I79_004425 (MAGUK p55 subfamily member 6), Cricetulus griseus

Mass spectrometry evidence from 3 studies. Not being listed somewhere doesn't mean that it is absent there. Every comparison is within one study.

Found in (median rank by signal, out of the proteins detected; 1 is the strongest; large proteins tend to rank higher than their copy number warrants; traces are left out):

- CHO-K1GS cells [no. 790 of 4700 (1 study)]
- CHO-K1 cells [no. 1800 of 5000 (2 studies, 1600 to 2000)]

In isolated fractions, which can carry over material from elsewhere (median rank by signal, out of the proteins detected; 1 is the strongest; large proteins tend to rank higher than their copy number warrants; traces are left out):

- CHO cells, subcellular fractions pooled [no. 540 of 4600 (1 study)]